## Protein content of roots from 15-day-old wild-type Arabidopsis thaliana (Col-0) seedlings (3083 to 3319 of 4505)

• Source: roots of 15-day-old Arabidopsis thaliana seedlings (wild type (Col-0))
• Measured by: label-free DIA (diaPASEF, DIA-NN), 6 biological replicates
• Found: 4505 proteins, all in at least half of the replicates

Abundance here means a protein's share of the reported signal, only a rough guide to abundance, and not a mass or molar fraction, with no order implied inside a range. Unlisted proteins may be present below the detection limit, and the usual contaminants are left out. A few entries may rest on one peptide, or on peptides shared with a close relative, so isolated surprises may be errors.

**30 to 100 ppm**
5-formyltetrahydrofolate cyclo-ligase, mitochondrial (5FCL); Protein ABC transporter 1, mitochondrial (ABC1); ABC transporter I family member 6, chloroplastic (ABCI6); Calcium-transporting ATPase 4, plasma membrane-type (ACA4); Endoplasmic reticulum oxidoreductin-2 (AERO2); ADP-ribosylation factor GTPase-activating protein AGD12 (AGD12); ATPase 10, plasma membrane-type (AHA10); Anaerobic nitrite reductase AHB1 (AHB1); AT-hook motif nuclear-localized protein 1 (AHL1); AIG2-like protein C (AIG2LC); Aldo-keto reductase family 4 member C10 (AKR4C10); Aspartic proteinase A3 (APA3); 5'-adenylylsulfate reductase 2, chloroplastic (APR2); L-arabinokinase (ARA1); Uncharacterized membrane protein At1g16860 (At1g16860); Probable 3-beta-hydroxysteroid-Delta(8),Delta(7)-isomerase (At1g20050); SPX domain-containing membrane protein At1g63010 (At1g63010); REF/SRPP-like protein At1g67360 (At1g67360); Uncharacterized protein At2g37660, chloroplastic (At2g37660); Ribosome biogenesis regulatory protein homolog (At2g37990).
Putative gamma-glutamylcyclotransferase At3g02910 (At3g02910); LYR motif-containing protein At3g19508 (At3g19508); Putative transferase At4g12130, mitochondrial (At4g12130); tRNA-dihydrouridine(47) synthase [NAD(P)(+)]-like (At4g38890); Isoaspartyl peptidase/L-asparaginase 1 (At5g08100); Elongation factor 1-beta 1 (At5g12110); H/ACA ribonucleoprotein complex subunit 1-like protein 2 (At5g18180); Alcohol dehydrogenase-like 6 (At5g24760); Signal peptidase complex subunit 3B (At5g27430); Probable methyltransferase PMT26 (At5g64030); Autophagy-related protein 18a (ATG18A); Beta-galactosidase 9 (BGAL9); Callose synthase 3 (CALS3); Protein C2-DOMAIN ABA-RELATED 6 (CAR6); Casparian strip membrane protein 3 (CASP3); CBS domain-containing protein CBSCBSPB1 (CBSCBSPB1); CBS domain-containing protein CBSCBSPB5 (CBSCBSPB5/CBSCBSPB4); Casein kinase 1-like protein 5 (CKL5); Chaperone protein ClpB3, chloroplastic (CLPB3); Probable methyltransferase At1g29790 (CLSC5).
E3 ubiquitin-protein ligase CSU1 (CSU1); mRNA-decapping enzyme subunit 2 (DCP2); Diacylglycerol kinase 3 (DGK3); Dirigent protein 1 (DIR1); Protein DETOXIFICATION 35 (DTX35); YTH domain-containing protein ECT4 (ECT4); Eukaryotic translation initiation factor 4B1 (EIF4B1); Cytosolic endo-beta-N-acetylglucosaminidase 1 (ENGASE1); Probable methyltransferase PMT21 (ERD3); Eukaryotic peptide chain release factor subunit 1-3 (ERF1-3); Expansin-A4 (EXPA4); Expansin-B1 (EXPB1); Dehydrogenase/reductase SDR family member FEY (FEY); Flavin-containing monooxygenase FMO GS-OX4 (FMOGS-OX4); ATP-dependent zinc metalloprotease FTSH 12, chloroplastic (FTSH12); Alpha-L-fucosidase 1 (FUC1); Phytochrome-associated serine/threonine-protein phosphatase 3 (FYPP3); Indole-3-acetic acid-amido synthetase GH3.15 (GH3.15); Ferredoxin-dependent glutamate synthase 1, chloroplastic/mitochondrial (GLU1); Bifunctional monothiol glutaredoxin-S16, chloroplastic (GRXS16).
Glutathione S-transferase U14 (GSTU14); Glutathione S-transferase U9 (GSTU9); Protein SCO1 homolog 1, mitochondrial (HCC1); IAA-amino acid hydrolase ILR1-like 1 (ILL1); Transcriptional repressor ILP1 (ILP1); Inositol 1,3,4-trisphosphate 5/6-kinase 4 (ITPK4); L-cysteine desulfhydrase (LCD); Leucine carboxyl methyltransferase 1 homolog (LCMT1); Extradiol ring-cleavage dioxygenase (LIGB); Methylesterase 2 (MES2); Multiple organellar RNA editing factor 2, chloroplastic (MORF2); Transportin MOS14 (MOS14); Acyl carrier protein 1, mitochondrial (MTACP1); Metal tolerance protein 1 (MTP1); Nucleolar complex-associated protein 3 (NOC3); DNA-directed RNA polymerases II and IV subunit 5A (NRPB5A); Nucleolin 1 (NUCL1); Nudix hydrolase 15, mitochondrial (NUDT15); Nudix hydrolase 16, mitochondrial (NUDT16); Nuclear pore complex protein NUP93A (NUP93A).
O-fucosyltransferase 2 (OFUT2); Peptide deformylase 1A, chloroplastic/mitochondrial (PDF1A); Pectinesterase inhibitor 9 (PMEI9); Soluble inorganic pyrophosphatase 4 (PPA4); Serine/threonine-protein phosphatase PP-X isozyme 1 (PPX1); PRA1 family protein B4 (PRA1B4); Plant UBX domain-containing protein 2 (PUX2); Protein RAE1 (RAE1); Rhomboid-like protein 15 (RBL15); Geranylgeranyl transferase type-2 subunit alpha 1 (RGTA1); Large ribosomal subunit protein uL11c (RPL11); Large ribosomal subunit protein uL2mz, N-terminal part (RPL2-N); Large ribosomal subunit protein bL9c (RPL9); 26S proteasome non-ATPase regulatory subunit 7 homolog B (RPN8B); Small ribosomal subunit protein bS1c (RPS1); Small ribosomal subunit protein bS16m/bS16c (RPS16-2); Subtilisin-like protease SBT4.14 (SBT4.14); Serine carboxypeptidase-like 45 (SCPL45); Protein transport protein SEC23 E (SEC23E); Peptidyl serine alpha-galactosyltransferase (SERGT1).
Protein SPIRRIG (SPI); Protein SRG1 (SRG1); Sugar transport protein 1 (STP1); SUN domain-containing protein 1 (SUN1); Asparagine--tRNA ligase, cytoplasmic 2 (SYNC2); Protein TRACHEARY ELEMENT DIFFERENTIATION-RELATED 6 (TED6); Transmembrane 9 superfamily member 4 (TMN4); Mitochondrial import receptor subunit TOM6 homolog (TOM6); Protein TONNEAU 1a (TON1A); Ubiquitin-conjugating enzyme E2 27 (UBC27); UDP-glucose 4-epimerase 5 (UGE5); UDP-glycosyltransferase 71C3 (UGT71C3); UDP-glycosyltransferase 79B4 (UGT79B4); UDP-glycosyltransferase 90A1 (UGT90A1); E3 ubiquitin-protein ligase UPL6 (UPL6); Inositol hexakisphosphate and diphosphoinositol-pentakisphosphate kinase VIP2 (VIP2); Vacuolar sorting protein 18 (VPS18); Vacuolar protein sorting-associated protein 20 homolog 2 (VPS20.2); Vacuolar protein sorting-associated protein 25 (VPS25); Vacuolar protein sorting-associated protein 32 homolog 2 (VPS32.2).
Xanthine dehydrogenase 1 (XDH1); Arabinosyltransferase XEG113 (XEG113); Myosin-10 (XI-D); Xyloglucan endotransglucosylase/hydrolase protein 24 (XTH24); U3 snoRNP-associated protein-like YAO (YAO); Polynucleotide 3'-phosphatase ZDP (ZDP).

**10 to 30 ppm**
Xanthoxin dehydrogenase (ABA2); Calcium-transporting ATPase 9, plasma membrane-type (ACA9); Acyl-CoA hydrolase 2 (ACH2); Arogenate dehydratase/prephenate dehydratase 6, chloroplastic (ADT6); Serine--glyoxylate aminotransferase (AGT1); 187-kDa microtubule-associated protein AIR9 (AIR9); Ammonium transporter 1 member 1 (AMT1-1); Glucose-1-phosphate adenylyltransferase large subunit 2, chloroplastic (APL2); Asparagine synthetase [glutamine-hydrolyzing] 3 (ASN3); Pentatricopeptide repeat-containing protein At1g02150 (At1g02150); 1-aminocyclopropane-1-carboxylate oxidase homolog 3 (At1g06650); 2-oxoadipate dioxygenase/decarboxylase, chloroplastic (At1g07040); 1-aminocyclopropane-1-carboxylate oxidase 3 (At1g12010); Putative methyltransferase At1g22800, mitochondrial (At1g22800); Thioredoxin Y1, chloroplastic (At1g76760); Carboxyvinyl-carboxyphosphonate phosphorylmutase, chloroplastic (At1g77060); Uncharacterized protein At2g34460, chloroplastic (At2g34460); Histone H2B.4 (At2g37470); Zinc finger CCCH domain-containing protein 30 (At2g41900); Zinc finger CCCH domain-containing protein 36 (At3g12130); Enoyl-[acyl-carrier-protein] reductase, mitochondrial (At3g45770); Putative transcription elongation factor SPT5 homolog 1 (At4g08350); SPX domain-containing membrane protein At4g22990 (At4g22990); 1-acylglycerol-3-phosphate O-acyltransferase (At4g24160); Small ribosomal subunit protein mL103 (rPPR7) (At4g36680); Heparanase-like protein 3 (At5g34940); GDSL esterase/lipase At5g62930 (At5g62930).
Brassinosteroid-related acyltransferase 1 (BAT1); Beta carbonic anhydrase 3 (BCA3); Lipoamide acyltransferase component of branched-chain alpha-keto acid dehydrogenase complex, mitochondrial (BCE2); Beta-D-xylosidase 1 (BXL1); Calmodulin-binding transcription activator 5 (CAMTA5); Endoglucanase 3 (CEL5); Casein kinase II subunit alpha-2 (CKA2); ATP-dependent Clp protease proteolytic subunit 3, chloroplastic (CLPP3); CLP protease regulatory subunit CLPX1, mitochondrial (CLPX1); Coronatine-insensitive protein 1 (COI1); Cycloeucalenol cycloisomerase (CPI1); Protein CELLULOSE SYNTHASE INTERACTIVE 3 (CSI3); Fructose-1,6-bisphosphatase, cytosolic (CYFBP); Cytochrome P450 71B23 (CYP71B23); Protease Do-like 2, chloroplastic (DEGP2); 4-hydroxy-tetrahydrodipicolinate synthase 2, chloroplastic (DHDPS2); Dirigent protein 12 (DIR12); Protein DETOXIFICATION 30 (DTX30); Elongator complex protein 1 (ELP1); Sugar transporter ERD6 (ERD6); Exocyst complex component EXO84B (EXO84B); 3-ketoacyl-CoA synthase 10 (FDH); ATP-dependent zinc metalloprotease FTSH 2, chloroplastic (FTSH2); Cell division protein FtsZ homolog 1, chloroplastic (FTSZ1); Gamma-tubulin complex component 3 (GCP3); L-gulonolactone oxidase 3 (GULLO3); Homogentisate 1,2-dioxygenase (HGO).
1-(5-phosphoribosyl)-5-[(5-phosphoribosylamino)methylideneamino] imidazole-4-carboxamide isomerase HISN3, chloroplastic (HISN3); Hydroxymethylglutaryl-CoA lyase, mitochondrial (HMGCL); Inositol polyphosphate multikinase alpha (IPK2a); Protein IQ-DOMAIN 31 (IQD31); 4-hydroxy-3-methylbut-2-en-1-yl diphosphate synthase (ferredoxin), chloroplastic (ISPG); 4-hydroxy-3-methylbut-2-enyl diphosphate reductase, chloroplastic (ISPH); SNF1-related protein kinase regulatory subunit beta-2 (KINB2); Light-harvesting complex-like protein 3 isotype 2, chloroplastic (LIL3.2); Cytokinin riboside 5'-monophosphate phosphoribohydrolase LOG8 (LOG8); Lysophospholipid acyltransferase 1 (LPCAT1); Protein transport protein SEC16A homolog (MAG5); Molybdate transporter 2 (MOT2); Mitogen-activated protein kinase 2 (MPK2); NAC domain containing protein 50 (NAC050); Protein NCA1 (NCA1); O-fucosyltransferase 15 (OFUT15); Mitochondrial inner membrane protein OXA1-like (OXA1L); Polyadenylate-binding protein 3 (PAB3); Pyruvate decarboxylase 1 (PDC1); PLASMODESMATA CALLOSE-BINDING PROTEIN 1 (PDCB1); Thioredoxin domain-containing protein PLP3B (PLP3B); Probable pectinesterase/pectinesterase inhibitor 46 (PME46); Profilin-5 (PRF5/PRF3); Probable protein arginine N-methyltransferase 1.2 (PRMT12); Photosystem II protein D1 (psbA); Vesicle-associated protein 2-2 (PVA22); DNA repair RAD52-like protein 1, mitochondrial (RAD52-1).
RNA-binding motif protein 25 (RBM25); B3 domain-containing protein REM19 (REM19); Protein RER1B (RER1B); Replication factor C subunit 4 (RFC4); DEAD-box ATP-dependent RNA helicase 26 (RH26); Replication protein A 32 kDa subunit A (RPA2A); Large ribosomal subunit protein uL2my, C-terminal part (RPL2-C); Large ribosomal subunit protein uL6c (RPL6); Small ribosomal subunit protein bS20c (RPS20); SUMO-activating enzyme subunit 2 (SAE2); Subtilisin-like protease SBT2.6 (SBT2.6); Serine carboxypeptidase 24 (SCPL24); Galactolipid galactosyltransferase SFR2, chloroplastic (SFR2); Signal peptide peptidase-like 3 (SPPL3); Transcription elongation factor SPT6 homolog (SPT6); Serine/threonine-protein kinase SRK2B (SRK2B); Protein SEED AND ROOT HAIR PROTECTIVE PROTEIN (SRPP); Protein STRICTOSIDINE SYNTHASE-LIKE 6 (SSL6); Protein TIC 100 (TIC100); Protein TIC 56, chloroplastic (TIC56); DNA topoisomerase 2 (TOP2); Protein TORMOZ EMBRYO DEFECTIVE (TOZ); Ubiquitin carboxyl-terminal hydrolase 3 (UBP3); UDP-glycosyltransferase 74E2 (UGT74E2); E3 ubiquitin-protein ligase UPL2 (UPL2); UDP-xylose transporter 3 (UXT3); Probable WRKY transcription factor 4 (WRKY4).
Cysteine protease XCP1 (XCP1); Protein XAP5 CIRCADIAN TIMEKEEPER (XCT); Zinc finger CCCH domain-containing protein 63 (ZFWD2).